**Aldh2b (Aldehyde dehydrogenase ALDH2b), Oryza sativa**

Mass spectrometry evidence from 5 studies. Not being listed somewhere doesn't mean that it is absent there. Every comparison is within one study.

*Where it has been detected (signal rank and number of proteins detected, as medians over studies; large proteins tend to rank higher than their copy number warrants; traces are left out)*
  seedling; rank 89 of 4200 (1 study)
  leaf; rank 180 of 6200 (3 studies, 140 to 270)
  shoot (Oryza sativa with Rhizoctonia solani); rank 190 of 4300 (1 study)
  shoot; rank 210 of 4300 (1 study)
  leaf (Oryza sativa with Schizotetranychus oryzae); rank 130 of 510 (1 study)

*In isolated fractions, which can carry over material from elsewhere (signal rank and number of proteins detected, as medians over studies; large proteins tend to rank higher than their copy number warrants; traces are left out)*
  shoot, extracellular vesicles; rank 690 of 3900 (1 study)
  shoot, extracellular vesicles (Oryza sativa with Rhizoctonia solani); rank 670 of 3300 (1 study)